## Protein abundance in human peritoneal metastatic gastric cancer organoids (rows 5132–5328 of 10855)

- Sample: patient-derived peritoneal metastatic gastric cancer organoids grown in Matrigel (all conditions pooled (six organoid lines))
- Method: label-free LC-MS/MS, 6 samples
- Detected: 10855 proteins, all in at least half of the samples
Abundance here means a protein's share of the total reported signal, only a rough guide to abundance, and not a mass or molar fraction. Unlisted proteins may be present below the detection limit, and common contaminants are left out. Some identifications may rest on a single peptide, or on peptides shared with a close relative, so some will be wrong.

GLMN: 20 ppm; TMEM176B: 20 ppm, found in 5 of 6; DDR1: 20 ppm; MYO9B: 20 ppm; MSRB2: 20 ppm; OTUD7B: 20 ppm; CPN1: 20 ppm; PDPK1: 20 ppm; PDSS2: 20 ppm; PHAX: 20 ppm; SUMF1: 20 ppm; SAP130: 20 ppm; SNF8: 20 ppm; NDUFA1: 20 ppm; BID: 20 ppm; DRC1: 20 ppm, found in 5 of 6; RXRB: 20 ppm; ITM2C: 20 ppm; MPV17: 20 ppm; ABHD17C: 20 ppm; INTS8: 20 ppm; HMCES: 20 ppm; GLE1: 20 ppm; RPL22L1: 20 ppm; CFAP54: 20 ppm; SSU72: 20 ppm; WAC: 20 ppm.
LIPH: 20 ppm, found in 5 of 6; MACO1: 20 ppm; SCYL3: 20 ppm; MAGED1: 20 ppm; TNFAIP2: 20 ppm; ICA1: 20 ppm; MPP7: 20 ppm; TBC1D10B: 20 ppm; IGFBP2: 20 ppm; RICTOR: 20 ppm; TRMT2A: 20 ppm; MAP4K4: 20 ppm; WNT2B: 20 ppm; RABGAP1L: 20 ppm; CCDC167: 20 ppm; BTBD2: 20 ppm; SFT2D3: 20 ppm; MELTF: 20 ppm; VARS2: 20 ppm; RNF25: 20 ppm; ANAPC5: 20 ppm; HECTD3: 20 ppm; TP73: 20 ppm; VPS11: 20 ppm; WDR48: 20 ppm; MSH3: 20 ppm; APBA2: 20 ppm.
UBR7: 20 ppm; PXMP2: 20 ppm; SLC25A17: 20 ppm; TAF6: 20 ppm; CSMD1: 20 ppm, found in 5 of 6; CORO1A: 20 ppm; STBD1: 20 ppm; PATJ: 20 ppm; STEAP3: 20 ppm; USP19: 20 ppm; ABHD13: 20 ppm; STAP2: 20 ppm; TLE3: 20 ppm; EPN2: 20 ppm; MYORG: 20 ppm; DCAF1: 20 ppm; PCSK9: 20 ppm; MFSD5: 20 ppm; ZKSCAN1: 20 ppm; KATNB1: 20 ppm; PGAP4: 20 ppm; MCRIP1: 20 ppm; GMNN: 20 ppm; SYNRG: 20 ppm; CEP170: 19 ppm; AKAP13: 19 ppm; PTPRF: 19 ppm.
NCKIPSD: 19 ppm; SURF2: 19 ppm; TONSL: 19 ppm; TERF2IP: 19 ppm; PIK3R4: 19 ppm; NSL1: 19 ppm; TYMS: 19 ppm, found in 5 of 6; IFT27: 19 ppm; HLTF: 19 ppm; LRP2: 19 ppm; AIRIM: 19 ppm; NUSAP1: 19 ppm; MORC3: 19 ppm; PEX13: 19 ppm; IRF2BP1: 19 ppm; SMPDL3A: 19 ppm; SLFN5: 19 ppm; SLC30A6: 19 ppm; BNIP2: 19 ppm; TCAF1: 19 ppm; METTL16: 19 ppm; TCF20: 19 ppm; MAP7D1: 19 ppm; APTX: 19 ppm; MKRN2: 19 ppm; MID1IP1: 19 ppm; CLDN1: 19 ppm.
ENPP4: 19 ppm; POLR1H: 19 ppm; CDH16: 19 ppm, found in 5 of 6; FAM241A: 19 ppm; RANBP9: 19 ppm; ATG7: 19 ppm; SRBD1: 19 ppm; SNX15: 19 ppm; TAF7: 19 ppm; RBPMS: 19 ppm; LRCH3: 19 ppm; FBXL18: 19 ppm; FHIP1B: 19 ppm; KAT7: 19 ppm; RFX1: 19 ppm; CASKIN2: 19 ppm; HSF1: 19 ppm; HMGN5: 19 ppm; MOCS3: 19 ppm; IKBKG: 19 ppm; DESI1: 19 ppm; RUNDC1: 19 ppm; LATS1: 19 ppm; ABRACL: 19 ppm; TSC2: 19 ppm; CENPC: 19 ppm; PIK3CB: 19 ppm.
TIMM8B: 19 ppm; PTDSS2: 19 ppm; TCF7L2: 19 ppm; STARD7: 19 ppm; KIF1C: 19 ppm; TOP3B: 19 ppm; PHF23: 19 ppm; PODXL: 19 ppm; CAPN9: 19 ppm, found in 5 of 6; NRM: 19 ppm; VPS37A: 19 ppm; KIF15: 19 ppm; NTHL1: 19 ppm; TSPYL1: 19 ppm; ATPAF2: 19 ppm; LYRM2: 19 ppm; WDR4: 19 ppm; DHPS: 19 ppm; COQ8B: 19 ppm; ECM1: 19 ppm; EXOC6B: 19 ppm; ZNF23: 19 ppm, found in 5 of 6; CARD10: 19 ppm; MLST8: 19 ppm; UBXN7: 19 ppm; COPS7B: 19 ppm; CFDP1: 19 ppm.
SLFN11: 19 ppm, found in 5 of 6; PAAF1: 19 ppm; CCNL2: 19 ppm; PLEKHA1: 19 ppm; LGALS8: 19 ppm; MAP3K4: 19 ppm; ALPG: 19 ppm, found in 5 of 6; MUC17: 19 ppm, found in 4 of 6; NABP2: 19 ppm; PGK2: 19 ppm; ATP6V0A2: 19 ppm; KLF5: 19 ppm; HMGXB4: 19 ppm; STEEP1: 19 ppm; RASEF: 19 ppm; TPCN1: 19 ppm; CALCOCO2: 19 ppm; KNTC1: 19 ppm; AMDHD2: 19 ppm; ANAPC4: 19 ppm; FAM186B: 19 ppm, found in 4 of 6; PRMT3: 19 ppm; DNAI7: 19 ppm; GMEB2: 19 ppm; SRD5A3: 19 ppm; ANK2: 19 ppm; ARL6IP6: 19 ppm.
MYH13: 19 ppm, found in 5 of 6; SLC25A40: 19 ppm; COX16: 19 ppm; PCBD2: 19 ppm; ST7: 19 ppm; GOLGA1: 19 ppm; POLG: 19 ppm; SC5D: 19 ppm.